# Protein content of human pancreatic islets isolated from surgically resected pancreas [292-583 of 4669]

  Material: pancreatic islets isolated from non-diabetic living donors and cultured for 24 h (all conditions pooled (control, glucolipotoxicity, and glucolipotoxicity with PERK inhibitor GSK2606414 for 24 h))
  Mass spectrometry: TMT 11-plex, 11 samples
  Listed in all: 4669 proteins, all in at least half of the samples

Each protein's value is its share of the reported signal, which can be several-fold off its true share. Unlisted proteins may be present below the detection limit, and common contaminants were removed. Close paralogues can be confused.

NOMO2 (BOS complex subunit NOMO2): 0.069%; ATP2A2 (Sarcoplasmic/endoplasmic reticulum calcium ATPase 2): 0.069%; PPP2R1A (Serine/threonine-protein phosphatase 2A 65 kDa regulatory subunit A alpha isoform): 0.069%; XRCC5 (X-ray repair cross-complementing protein 5): 0.069%; PRDX3 (Thioredoxin-dependent peroxide reductase, mitochondrial): 0.068%; PA2G4 (Proliferation-associated protein 2G4): 0.068%; PDHA1 (Pyruvate dehydrogenase E1 component subunit alpha): 0.068%; HSPB1 (Heat shock protein beta-1): 0.068%; ACO1 (Cytoplasmic aconitate hydratase): 0.068%; SRSF1 (Serine/arginine-rich splicing factor 1): 0.068%; NCLN (BOS complex subunit NCLN): 0.067%; HP1BP3 (Heterochromatin protein 1-binding protein 3): 0.067%; HIBCH (3-hydroxyisobutyryl-CoA hydrolase, mitochondrial): 0.067%; NIBAN2 (Protein Niban 2): 0.067%; DDX1 (ATP-dependent RNA helicase DDX1): 0.067%; DDX17 (RNA helicase): 0.067%; SOD1 (Superoxide dismutase [Cu-Zn]): 0.066%; MACF1 (Microtubule actin crosslinking factor 1): 0.066%; MAOA (Amine oxidase [flavin-containing] A): 0.066%; QARS1 (Glutamine--tRNA ligase): 0.066%; CAP1 (Adenylyl cyclase-associated protein 1): 0.066%; FH (Fumarate hydratase, mitochondrial): 0.066%; RPS21 (Small ribosomal subunit protein eS21): 0.066%; ALDH7A1 (aldehyde dehydrogenase (NAD(+))): 0.065%.
RPS6 (Small ribosomal subunit protein eS6): 0.065%; RPL12 (Large ribosomal subunit protein uL11): 0.065%; SDHA (Succinate dehydrogenase [ubiquinone] flavoprotein subunit, mitochondrial): 0.065%; COL1A1 (Collagen alpha-1(I) chain): 0.064%; PRPF8 (Pre-mRNA-processing-splicing factor 8): 0.064%; RPL15 (Large ribosomal subunit protein eL15): 0.064%; OGDH (2-oxoglutarate dehydrogenase complex component E1): 0.064%; EIF3C (Eukaryotic translation initiation factor 3 subunit C): 0.064%; EEA1 (Early endosome antigen 1): 0.064%; DNAJC3 (DnaJ homolog subfamily C member 3): 0.064%; GARS1 (Glycine--tRNA ligase): 0.063%; VDAC1 (Non-selective voltage-gated ion channel VDAC1): 0.063%; HNRNPH2 (Heterogeneous nuclear ribonucleoprotein H2): 0.063%; DECR1 (2,4-dienoyl-CoA reductase [(3E)-enoyl-CoA-producing], mitochondrial): 0.063%; CGN (Cingulin): 0.063%; CTNND1 (Catenin delta-1): 0.062%; CNDP2 (Cytosolic non-specific dipeptidase): 0.062%; SLC25A3 (Solute carrier family 25 member 3): 0.062%; EIF4H (Eukaryotic translation initiation factor 4H): 0.062%; PCCA (Propionyl-CoA carboxylase alpha chain, mitochondrial): 0.062%; EML4 (EMAP like 4): 0.062%; WDR1 (WD repeat domain 1): 0.062%; PSMC5 (26S proteasome regulatory subunit 8): 0.062%; THRAP3 (Thyroid hormone receptor-associated protein 3): 0.062%.
SPCS2 (Signal peptidase complex subunit 2): 0.062%; H1-0 (Histone H1.0): 0.062%; ANXA11 (Annexin A11): 0.062%; CDH1 (Cadherin-1): 0.062%; CTRB2 (Chymotrypsinogen B2): 0.062%; COPG1 (Coatomer subunit gamma-1): 0.061%; TXNDC5 (Thioredoxin domain-containing protein 5): 0.061%; HSPA4 (Heat shock 70 kDa protein 4): 0.061%; UGDH (UDP-glucose 6-dehydrogenase): 0.061%; SRP68 (Signal recognition particle subunit SRP68): 0.061%; MARS1 (Methionine--tRNA ligase, cytoplasmic): 0.061%; RNH1 (Ribonuclease inhibitor): 0.061%; DDB1 (DNA damage-binding protein 1): 0.061%; PDCD4 (Programmed cell death protein 4): 0.061%; RPL21 (Large ribosomal subunit protein eL21): 0.061%; CCT6A (T-complex protein 1 subunit zeta): 0.061%; PLS3 (Plastin-3): 0.06%; YWHAZ (14-3-3 protein zeta/delta): 0.06%; HNRNPM (Heterogeneous nuclear ribonucleoprotein M): 0.06%; PPA1 (Inorganic pyrophosphatase): 0.06%; PABPC1 (Polyadenylate-binding protein 1): 0.06%; EIF2S2 (Eukaryotic translation initiation factor 2 subunit 2): 0.059%; PGM3 (Phosphoacetylglucosamine mutase): 0.059%; SNRNP200 (U5 small nuclear ribonucleoprotein 200 kDa helicase): 0.059%.
GSTO1 (Glutathione S-transferase omega-1): 0.059%; ECHS1 (Enoyl-CoA hydratase, mitochondrial): 0.059%; GOT1 (Aspartate aminotransferase, cytoplasmic): 0.059%; ASNS (Asparagine synthetase [glutamine-hydrolyzing]): 0.059%; SRP72 (Signal recognition particle subunit SRP72): 0.058%; SUCLA2 (Succinate--CoA ligase): 0.058%; CROCC (Rootletin): 0.058%; RPS5 (Small ribosomal subunit protein uS7): 0.058%; RPL23 (Large ribosomal subunit protein uL14): 0.058%; BCAT1 (Branched-chain-amino-acid aminotransferase, cytosolic): 0.058%; SF3B3 (Splicing factor 3B subunit 3): 0.058%; HSPE1-MOB4 (10 kDa heat shock protein, mitochondrial): 0.058%; PBLD (Phenazine biosynthesis-like domain-containing protein): 0.058%; CAPZB (F-actin-capping protein subunit beta): 0.058%; SEC31A (SEC31 homolog A, COPII coat complex component): 0.057%; A0A2R8YDH4 (Tight junction protein ZO-2): 0.057%; ALDH9A1 (4-trimethylaminobutyraldehyde dehydrogenase): 0.057%; CRYZ (Quinone oxidoreductase): 0.057%; CTNNB1 (Catenin beta 1): 0.057%; MYDGF (Myeloid-derived growth factor): 0.056%; RPL7A (Large ribosomal subunit protein eL8): 0.056%; VDAC2 (Non-selective voltage-gated ion channel VDAC2): 0.056%; S100A6 (Protein S100-A6): 0.056%; SARS1 (serine--tRNA ligase): 0.056%.
NAMPT (Nicotinamide phosphoribosyltransferase): 0.056%; SLK (STE20-like serine/threonine-protein kinase): 0.055%; H3BN98 (40S ribosomal protein S15a): 0.055%; KIF5B (Kinesin-1 heavy chain): 0.055%; UBR4 (E3 ubiquitin-protein ligase UBR4): 0.055%; PACSIN2 (Protein kinase C and casein kinase substrate in neurons protein 2): 0.055%; HSPE1 (10 kDa heat shock protein, mitochondrial): 0.055%; ILF3 (Interleukin enhancer-binding factor 3): 0.055%; RANBP2 (E3 SUMO-protein ligase RanBP2): 0.055%; RPL32 (Ribosomal protein L32): 0.055%; KHSRP (KH-type splicing regulatory protein): 0.055%; CAPN2 (Calpain-2 catalytic subunit): 0.055%; LRBA (LPS responsive beige-like anchor protein): 0.054%; MOGS (Mannosyl-oligosaccharide glucosidase): 0.054%; DLST (Dihydrolipoyllysine-residue succinyltransferase component of 2-oxoglutarate dehydrogenase complex, mitochondrial): 0.054%; SMC3 (Structural maintenance of chromosomes protein 3): 0.054%; NID1 (Nidogen-1): 0.054%; MLEC (Malectin): 0.053%; ATP5PO (ATP synthase peripheral stalk subunit OSCP, mitochondrial): 0.053%; SDHB (Succinate dehydrogenase [ubiquinone] iron-sulfur subunit, mitochondrial): 0.053%; PNLIPRP2 (Pancreatic lipase-related protein 2): 0.053%; MATR3 (Matrin 3): 0.053%; UQCRC1 (Cytochrome b-c1 complex subunit 1, mitochondrial): 0.053%; SERBP1 (SERPINE1 mRNA-binding protein 1): 0.052%.
LTA4H (Leukotriene A-4 hydrolase): 0.052%; ERP44 (Endoplasmic reticulum resident protein 44): 0.052%; RAD50 (DNA repair protein RAD50): 0.052%; RPS14 (Small ribosomal subunit protein uS11): 0.052%; DDX3X (RNA helicase): 0.052%; HMGB1 (High mobility group protein B1): 0.052%; APRT (Adenine phosphoribosyltransferase): 0.052%; UGP2 (UTP--glucose-1-phosphate uridylyltransferase): 0.052%; SSB (Lupus La protein): 0.052%; EHD4 (EH domain-containing protein 4): 0.051%; LARS1 (Leucine--tRNA ligase, cytoplasmic): 0.051%; RAB11B (Ras-related protein Rab-11B): 0.051%; HNRNPA3 (Heterogeneous nuclear ribonucleoprotein A3): 0.051%; MACROH2A2 (Core histone macro-H2A.2): 0.051%; DNM2 (Dynamin-2): 0.051%; ALDH2 (Aldehyde dehydrogenase, mitochondrial): 0.051%; ARHGDIA (Rho GDP-dissociation inhibitor 1): 0.051%; FLNC (Filamin-C): 0.051%; SERPINI2 (Serpin I2): 0.051%; MAT2A (S-adenosylmethionine synthase isoform type-2): 0.051%; NARS1 (Asparagine--tRNA ligase, cytoplasmic): 0.051%; DHX15 (ATP-dependent RNA helicase DHX15): 0.051%; SLC25A22 (Mitochondrial glutamate carrier 1): 0.05%; RTCB (RNA-splicing ligase RtcB homolog): 0.05%.
HUWE1 (E3 ubiquitin-protein ligase HUWE1): 0.05%; AP3B1 (AP-3 complex subunit beta-1): 0.05%; PGD (6-phosphogluconate dehydrogenase, decarboxylating): 0.05%; PSMA1 (Proteasome subunit alpha type-1): 0.05%; TJP1 (Tight junction protein 1): 0.049%; SORBS2 (Sorbin and SH3 domain containing 2): 0.049%; HARS1 (Histidine--tRNA ligase, cytoplasmic): 0.049%; MYO1C (Unconventional myosin-Ic): 0.049%; FBP1 (Fructose-1,6-bisphosphatase 1): 0.049%; HNRNPL (Heterogeneous nuclear ribonucleoprotein L): 0.049%; TRIM28 (Transcription intermediary factor 1-beta): 0.049%; ANXA7 (Annexin A7): 0.048%; COL1A2 (Collagen alpha-2(I) chain): 0.048%; RPL17-C18orf32 (60S ribosomal protein L17): 0.048%; NPEPPS (Puromycin-sensitive aminopeptidase): 0.048%; ECH1 (Delta(3,5)-Delta(2,4)-dienoyl-CoA isomerase, mitochondrial): 0.048%; ERLIN2 (Erlin-2): 0.048%; PCYOX1 (Prenylcysteine oxidase 1): 0.048%; RPS12 (Small ribosomal subunit protein eS12): 0.048%; FUBP1 (Far upstream element binding protein 1): 0.048%; VDAC3 (Non-selective voltage-gated ion channel VDAC3): 0.047%; GSTM2 (Glutathione S-transferase): 0.047%; NDUFS1 (NADH-ubiquinone oxidoreductase 75 kDa subunit, mitochondrial): 0.047%; ATAD3A (ATPase family AAA domain-containing protein 3A): 0.047%.
FLII (Protein flightless-1 homolog): 0.047%; RPLP2 (Large ribosomal subunit protein P2): 0.047%; DDX5 (Probable ATP-dependent RNA helicase DDX5): 0.047%; RPL30 (Large ribosomal subunit protein eL30): 0.046%; CCT4 (T-complex protein 1 subunit delta): 0.046%; SELENBP1 (Methanethiol oxidase): 0.046%; SYNE2 (Nesprin-2): 0.046%; ATIC (Bifunctional purine biosynthesis protein ATIC): 0.046%; SMC1A (Structural maintenance of chromosomes protein 1A): 0.046%; AHCYL1 (S-adenosylhomocysteine hydrolase-like protein 1): 0.046%; EIF4B (Eukaryotic translation initiation factor 4B): 0.046%; AP1G1 (AP-1 complex subunit gamma-1): 0.046%; COPB1 (Coatomer subunit beta): 0.046%; GSS (Glutathione synthetase): 0.046%; SF3B1 (Splicing factor 3B subunit 1): 0.046%; RAB3D (Ras-related protein Rab-3D): 0.046%; CHDH (Choline dehydrogenase, mitochondrial): 0.045%; AK2 (Adenylate kinase 2, mitochondrial): 0.045%; PSMC2 (26S proteasome regulatory subunit 7): 0.045%; ARCN1 (Coatomer subunit delta): 0.045%; RHOA (Transforming protein RhoA): 0.045%; AP2A2 (AP-2 complex subunit alpha-2): 0.045%; AIFM1 (Apoptosis-inducing factor 1, mitochondrial): 0.045%; PRDX6 (Peroxiredoxin-6): 0.045%.
GPD2 (Glycerol-3-phosphate dehydrogenase, mitochondrial): 0.045%; RPL31 (Large ribosomal subunit protein eL31): 0.045%; DKC1 (H/ACA ribonucleoprotein complex subunit DKC1): 0.044%; RPL36 (Large ribosomal subunit protein eL36): 0.044%; FKBP4 (Peptidyl-prolyl cis-trans isomerase FKBP4): 0.044%; TCP1 (T-complex protein 1 subunit alpha): 0.044%; CRAT (Carnitine O-acetyltransferase): 0.044%; SLC25A24 (Mitochondrial adenyl nucleotide antiporter SLC25A24): 0.044%; CD44 (CD44 antigen): 0.044%; PSMD3 (26S proteasome non-ATPase regulatory subunit 3): 0.044%; TMED7 (Transmembrane emp24 domain-containing protein 7): 0.044%; RARS1 (Arginine--tRNA ligase, cytoplasmic): 0.044%; CNP (2',3'-cyclic-nucleotide 3'-phosphodiesterase): 0.044%; TOMM70 (Mitochondrial import receptor subunit TOM70): 0.044%; ISYNA1 (Inositol-3-phosphate synthase 1): 0.044%; GGT1 (Glutathione hydrolase 1 proenzyme): 0.043%; HDGF (Hepatoma-derived growth factor): 0.043%; DBT (Dihydrolipoamide acetyltransferase component of pyruvate dehydrogenase complex): 0.043%; NANS (N-acetylneuraminate-9-phosphate synthase): 0.043%; HNRNPUL2 (Heterogeneous nuclear ribonucleoprotein U-like protein 2): 0.043%; RPL11 (Large ribosomal subunit protein uL5): 0.043%; CSDE1 (Cold shock domain-containing protein E1): 0.043%; PGM2 (Phosphopentomutase): 0.043%; CPNE3 (Copine-3): 0.043%.
DCXR (L-xylulose reductase): 0.043%; PYGB (Glycogen phosphorylase, brain form): 0.043%; HSPH1 (Heat shock protein 105 kDa): 0.043%; CCT5 (T-complex protein 1 subunit epsilon): 0.043%; ARF3 (ADP-ribosylation factor 3): 0.043%; SRPRB (Signal recognition particle receptor subunit beta): 0.043%; PSMA6 (Proteasome subunit alpha type): 0.043%; EIF3I (Eukaryotic translation initiation factor 3 subunit I): 0.042%; PLA2G1B (Phospholipase A2): 0.042%; RPSA (40S ribosomal protein SA): 0.042%; DPP3 (Dipeptidyl peptidase 3): 0.042%; MCCC2 (methylcrotonoyl-CoA carboxylase): 0.042%; H3-7 (Histone H3-7): 0.042%; IDH3A (Isocitrate dehydrogenase [NAD] subunit alpha, mitochondrial): 0.042%; FASN (Fatty acid synthase): 0.042%; RAP1A (Ras-related protein Rap-1A): 0.042%; ACADM (Medium-chain specific acyl-CoA dehydrogenase, mitochondrial): 0.041%; OLA1 (Obg-like ATPase 1): 0.041%; AFDN (Afadin, adherens junction formation factor): 0.041%; SET (SET nuclear proto-oncogene): 0.041%; BCAT2 (Branched-chain-amino-acid aminotransferase, mitochondrial): 0.041%; GMDS (GDP-mannose 4,6 dehydratase): 0.041%; AP1B1 (AP-1 complex subunit beta-1): 0.041%; CYFIP1 (Cytoplasmic FMR1-interacting protein 1): 0.041%.
ANP32A (Acidic leucine-rich nuclear phosphoprotein 32 family member A): 0.041%; LAMB2 (Laminin subunit beta-2): 0.041%; ATP5F1C (ATP synthase F(1) complex subunit gamma, mitochondrial): 0.041%; ENPP1 (Ectonucleotide pyrophosphatase/phosphodiesterase family member 1): 0.041%; ITGA6 (Integrin alpha-6): 0.041%; SEC24C (Protein transport protein Sec24C): 0.041%; IARS1 (Isoleucine--tRNA ligase, cytoplasmic): 0.041%; GLO1 (Lactoylglutathione lyase): 0.041%; PITRM1 (Presequence protease, mitochondrial): 0.041%; RPL35 (Large ribosomal subunit protein uL29): 0.041%; H1-2 (Histone H1.2): 0.041%; DPEP1 (Dipeptidase 1): 0.04%; IMPA2 (Inositol monophosphatase 2): 0.04%; DPP7 (Dipeptidyl peptidase 2): 0.04%; SEPTIN9 (Septin-9): 0.04%; EIF3L (Eukaryotic translation initiation factor 3 subunit L): 0.04%; UQCRB (Cytochrome b-c1 complex subunit 7): 0.04%; ACE (Angiotensin-converting enzyme): 0.04%; PSMD2 (26S proteasome non-ATPase regulatory subunit 2): 0.04%; ESYT1 (Extended synaptotagmin-1): 0.04%; MYOF (Myoferlin): 0.04%; AP1M2 (AP-1 complex subunit mu-2): 0.04%; ALDH3A2 (Aldehyde dehydrogenase): 0.04%; LONP1 (Lon protease homolog, mitochondrial): 0.04%.
SUCLG1 (Succinate--CoA ligase [ADP/GDP-forming] subunit alpha, mitochondrial): 0.04%; PRKAR2A (cAMP-dependent protein kinase type II-alpha regulatory subunit): 0.04%; MYO1D (Unconventional myosin-Id): 0.04%; PSMA3 (Proteasome subunit alpha type-3): 0.04%; AOX1 (Aldehyde oxidase): 0.04%; TPM3 (Tropomyosin 3): 0.04%; APEH (Acylamino-acid-releasing enzyme): 0.04%; IVD (Isovaleryl-CoA dehydrogenase, mitochondrial): 0.04%; ACTR3 (Actin-related protein 3): 0.04%; EPPK1 (Epiplakin): 0.04%; NOP56 (Nucleolar protein 56): 0.04%; CPT2 (Carnitine O-palmitoyltransferase 2, mitochondrial): 0.04%; DIAPH1 (Protein diaphanous homolog 1): 0.04%; YWHAH (14-3-3 protein eta): 0.039%; PFKP (ATP-dependent 6-phosphofructokinase): 0.039%; ROCK2 (Rho-associated protein kinase 2): 0.039%; ERO1A (ERO1-like protein alpha): 0.039%; TRAP1 (Heat shock protein 75 kDa, mitochondrial): 0.039%; BZW1 (eIF5-mimic protein 2): 0.039%; UPF1 (Regulator of nonsense transcripts 1): 0.039%; TMEM214 (Transmembrane protein 214): 0.039%; PSAP (Prosaposin): 0.038%; PSMD13 (26S proteasome non-ATPase regulatory subunit 13): 0.038%; TCOF1 (Treacle protein): 0.038%.
IARS2 (Isoleucine--tRNA ligase, mitochondrial): 0.038%; GLG1 (Golgi apparatus protein 1): 0.038%; ATP13A1 (Endoplasmic reticulum transmembrane helix translocase): 0.038%; INS (Insulin): 0.038%.